Title: Mus musculus Sdc3 – Syndecan-3

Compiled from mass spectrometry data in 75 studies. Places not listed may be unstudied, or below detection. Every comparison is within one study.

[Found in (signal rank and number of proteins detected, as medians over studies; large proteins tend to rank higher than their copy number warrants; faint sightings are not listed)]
* cultured hippocampal neurons — no. 1700 of 4400 (1 study)
* mixed forebrain culture — no. 1400 of 3300 (1 study)
* cerebral cortex — no. 2000 of 6300 (7 studies, 850 to 4400)
* peritoneal macrophages — no. 2100 of 6800 (1 study)
* cerebellum — no. 2000 of 6000 (3 studies, 1800 to 4000)
* cortical neurons — no. 2300 of 6000 (3 studies, 1100 to 3100)
* hypothalamus — no. 2700 of 6700 (4 studies, 2300 to 3900)
* cortico-hippocampal neurons — no. 2200 of 3800 (1 study)
* brain — no. 2900 of 6700 (20 studies, middle half 2600 to 3600)
* spinal cord stem cell cultures — no. 3200 of 7700 (1 study)
* hippocampus — no. 3100 of 6600 (9 studies, middle half 2200 to 3600)
* striatum — no. 3000 of 5700 (5 studies, 2300 to 5200)
* dorsal root ganglion — no. 4300 of 8800 (2 studies, 3900 to 4600)
* embryonic fibroblasts — no. 4800 of 8900 (2 studies, 3700 to 5800)
* cultured microglia — no. 4300 of 7000 (1 study)
* hippocampal neurons — no. 4400 of 7300 (2 studies, 4100 to 4800)
* thalamus — no. 4800 of 8800 (1 study)
* cortex — no. 4500 of 6700 (1 study)
* retina — no. 4800 of 7500 (2 studies, 4400 to 5300)

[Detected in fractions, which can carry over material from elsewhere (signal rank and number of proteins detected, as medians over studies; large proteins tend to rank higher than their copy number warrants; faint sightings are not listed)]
* frontal cortex, synaptosomes — no. 380 of 3100 (1 study)
* cortical neuron neurites, neurites — no. 950 of 4500 (1 study)
* cortical neuron soma, soma — no. 1300 of 5800 (1 study)
* inferior colliculus, synaptosome-enriched P2 fraction — no. 1200 of 4700 (1 study)
* cerebral cortex, synaptosomes — no. 1900 of 8100 (1 study)
* hippocampus, synaptosomes — no. 2000 of 8100 (1 study)

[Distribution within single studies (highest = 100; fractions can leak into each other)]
* cerebral cortex 100, hippocampus 67, cerebellum 45
* brain 100, liver 19, kidney 19

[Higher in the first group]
* methyl beta-cyclodextrin (24 h) vs vehicle — membrane fraction of bone marrow cells from INR leukemic mice cultured ex vivo — 2× (n=3)
* LPS (100 ng/ml, 24 h) vs untrained — macrophages differentiated in culture from mouse Hoxb8 progenitors with M-CSF — 1.9× (n=4)
* poly(I:C) (10 µg/ml, 24 h) vs untrained — macrophages differentiated in culture from mouse Hoxb8 progenitors with M-CSF — 2.4× (n=4)
* bafilomycin A1 vs mock — MutuDC dendritic cell line from mouse — 4.2× (n=3)
* E17 vs E15.5 — polysome fraction from neocortex of CD-1 mice — 2.2× (n=3)
* Stra8-Cre Rnu11 (U11 snRNA) knockout vs control — testes of postnatal day 14 mice — 1.6× (n=3)

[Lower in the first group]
* LPS plus dexamethasone vs LPS alone (24 h) — bone marrow-derived macrophages differentiated in vitro with M-CSF from C57BL/6J mice — 2.4× (n=4)
* 4 weeks vs 1 week of age — brain of C57BL/6J mice — 2.4× (n=9)
* cyclopiazonic acid (36 h) vs untreated — cranial motor neurons induced from mouse embryonic stem cells — 1.9× (n=2)
* type 2 diabetes (DMSO vehicle) vs healthy control — hippocampus of adult mice — 1.7× (n=4)
* 24 h 2D culture of primary hepatocytes vs whole liver — primary hepatocytes isolated from liver of adult male C57BL/6NTac mice and 2D-cultured vs liver of adult male C57BL/6NTac mice — quantified only in Liver (n=8)

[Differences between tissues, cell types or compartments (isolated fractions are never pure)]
* kidney vs brain — Mus musculus — 5.4× lower (n=2)
* liver vs brain — Mus musculus — 5.2× lower (n=2)

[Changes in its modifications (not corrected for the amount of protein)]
* S311 O-GalNAc glycosylation (Q64519): Galnt3 knockout vs wild type — submandibular gland of six-month-old male mice — 1.9× higher (n=2)